# MELTF, Melanotransferrin in Equus caballus [F7DGD6]

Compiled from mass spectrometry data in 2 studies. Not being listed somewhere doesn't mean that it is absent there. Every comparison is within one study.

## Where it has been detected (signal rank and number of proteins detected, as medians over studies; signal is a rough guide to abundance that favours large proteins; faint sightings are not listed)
• articular cartilage: no. 230 of 3000 (1 study)
• deep digital flexor tendon: no. 1600 of 3900 (1 study)
• superficial digital flexor tendon: no. 2800 of 4600 (1 study)

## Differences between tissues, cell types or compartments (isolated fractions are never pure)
• deep digital flexor tendon vs common digital extensor tendon [Equus caballus]: 4.6x higher (n=19)